3-Phenylpropionic acid

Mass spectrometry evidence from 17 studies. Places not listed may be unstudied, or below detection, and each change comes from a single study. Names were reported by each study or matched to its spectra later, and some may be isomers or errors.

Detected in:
• feces (Mus musculus) | 3 studies
• whole animal (Caenorhabditis elegans) | 1 study
• cultured cells (Fusobacterium nucleatum) | 1 study
• latex (Hevea brasiliensis) | 1 study
• liver (Homo sapiens) | 1 study
• JHOC-5 cells (Homo sapiens) | 1 study
• IMR-90 cells (Homo sapiens) | 1 study
• cecal contents (Mesocricetus auratus) | 1 study
• feces (Mus musculus with Bacteroides acidifaciens) | 1 study
• feces (Mus musculus with Escherichia coli) | 1 study
• blood plasma (Mus musculus) | 1 study
• liver (Mus musculus) | 1 study
• cecal contents (Mus musculus) | 1 study
• 3T3-L1 cells (Mus musculus) | 1 study
• cultured cells (Porphyromonas gingivalis) | 1 study
• cecal contents (microbial community with Mus musculus) | 1 study
• feces (microbial community with Homo sapiens) | 1 study

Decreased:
• mouse 3T3-L1 cells; MDI differentiation day 4 vs undifferentiated: 2.4-fold (n=3)
• mouse 3T3-L1 cells; MDI differentiation day 8 vs undifferentiated: 3.1-fold (n=3)
• mouse 3T3-L1 cells; day 7 of differentiation vs day 0, control siRNA: 2.3-fold (n=3)
• cecal contents of mice; 36 °C vs 22 °C ambient temperature for 7 days: 2.2-fold (n=10)
• feces of germ-free C57BL/6 mice; Clostridia consortium colonization vs germ-free: 17-fold (n=4)
• feces of female C57BL/6J mice bearing subcutaneous tumors; high-cellulose purified diet with 8% inulin vs low-fiber purified diet, both with anti-PD-1: 2-fold (n=6)
• galea homogenate supernatant from C57BL/6J mice with S. aureus craniotomy infection; day 14 vs day 3 post-infection: 2.3-fold (n=5)
• human JHOC5 ovarian cancer cells with doxycycline-inducible FDX2 knockout; FDX2 loss (doxycycline withdrawal for 5 days) vs FDX2 expressed (with doxycycline): 1.9-fold (n=4)

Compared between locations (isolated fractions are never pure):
• Mus musculus tissue homogenate supernatant; galea vs brain, day 3 post-infection: 110-fold lower (n=5)